Title: LTPG11 – Non-specific lipid transfer protein GPI-anchored 11 in Arabidopsis thaliana

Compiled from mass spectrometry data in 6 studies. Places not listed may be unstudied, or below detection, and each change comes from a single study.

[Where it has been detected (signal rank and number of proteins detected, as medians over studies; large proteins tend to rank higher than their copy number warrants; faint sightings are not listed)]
root; rank 1000 of 6600 (3 studies, 880 to 1200)

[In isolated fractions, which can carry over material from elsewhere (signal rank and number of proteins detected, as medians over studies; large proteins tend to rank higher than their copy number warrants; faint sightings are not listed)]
cultured cells, clathrin-coated vesicles; rank 440 of 3400 (1 study)

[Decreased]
pNHP1 line vs wild type [leaves of 28-day-old Arabidopsis thaliana plants]: 1.8x (n=3)
pNHP2 line vs wild type [leaves of 28-day-old Arabidopsis thaliana plants]: 2x (n=3)
carbon starvation vs control with carbon, in atg5 knockout [Arabidopsis thaliana plants]: 1.7x (n=4)